# Schizosaccharomyces pombe hxk1 (Hexokinase-1) [Q09756]

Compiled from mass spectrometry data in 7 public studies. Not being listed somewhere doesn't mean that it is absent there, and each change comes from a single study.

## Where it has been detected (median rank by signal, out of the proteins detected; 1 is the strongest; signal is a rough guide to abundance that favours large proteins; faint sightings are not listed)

cultured cells; no. 150 of 1800 (4 studies, 110 to 270)

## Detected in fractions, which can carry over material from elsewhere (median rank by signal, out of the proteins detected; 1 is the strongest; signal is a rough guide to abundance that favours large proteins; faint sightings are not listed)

cultured cells, culture medium; no. 240 of 2800 (1 study)

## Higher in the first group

phosphate-free medium for 8 h vs before starvation [Schizosaccharomyces pombe whole-cell lysates]: 1.4x
phosphate-free medium for 12 h vs before starvation [Schizosaccharomyces pombe whole-cell lysates]: 1.5x
phosphate-free medium for 24 h vs before starvation [Schizosaccharomyces pombe whole-cell lysates]: 1.5x
phosphate starvation for 12 h vs phosphate-replete medium [culture medium of Schizosaccharomyces pombe cells grown in defined synthetic medium for 12 h]: 4.4x (n=3)

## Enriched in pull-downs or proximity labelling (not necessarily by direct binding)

Epe1-GFP pull-down vs untagged control [anti-GFP pull-downs from Schizosaccharomyces pombe cells]: 3.6x (n=3)
Epe1ΔN150-GFP pull-down vs untagged control [anti-GFP pull-downs from Schizosaccharomyces pombe cells]: 2.3x (n=3)